# Os01g0894700 (Os01g0894700 protein), Oryza sativa

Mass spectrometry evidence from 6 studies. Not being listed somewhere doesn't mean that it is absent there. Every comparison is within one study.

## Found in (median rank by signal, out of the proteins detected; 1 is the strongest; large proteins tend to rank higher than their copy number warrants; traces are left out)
- leaf: #1400 of 6800 (4 studies, 790 to 1600)
- seedling: #1600 of 4200 (1 study)
- shoot (Oryza sativa with Rhizoctonia solani): #3000 of 4300 (1 study)